Title: TG O-18:0_16:0_16:0

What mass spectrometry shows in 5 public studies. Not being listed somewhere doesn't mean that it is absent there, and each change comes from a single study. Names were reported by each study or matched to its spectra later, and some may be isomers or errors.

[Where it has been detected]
* liver (Mus musculus) [2 studies]
* HEK293 cells (Homo sapiens) [1 study]
* MIA PaCa-2 cells (Homo sapiens) [1 study]
* adrenal gland (Mus musculus) [1 study]
* brown adipose tissue (Mus musculus) [1 study]
* small intestine (Mus musculus) [1 study]
* testis (Mus musculus) [1 study]
* blood plasma (Mus musculus) [1 study]

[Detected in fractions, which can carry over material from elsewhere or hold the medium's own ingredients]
* skeletal muscle, mitochondria (Mus musculus) [1 study]

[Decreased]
* liver of 8-10 week old male C57BL/6J mice; Fads2 knockout vs wild type: 2.7x (n=3)